Nrx-1 Neurexin 1, isoform F in Drosophila melanogaster

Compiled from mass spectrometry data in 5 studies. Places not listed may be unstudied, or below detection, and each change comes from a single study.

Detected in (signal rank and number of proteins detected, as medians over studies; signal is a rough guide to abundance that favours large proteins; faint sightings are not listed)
• head — rank 1400 of 5300 (3 studies, 760 to 1600)

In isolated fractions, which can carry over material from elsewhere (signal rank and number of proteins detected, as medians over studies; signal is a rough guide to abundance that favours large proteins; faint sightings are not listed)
• brain, mitochondria — rank 400 of 2000 (1 study)

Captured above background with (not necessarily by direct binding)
• anti-BRP immunoprecipitation vs IgG control [immunoprecipitates from synaptosome preparations of adult Drosophila melanogaster heads]: 54-fold (n=4)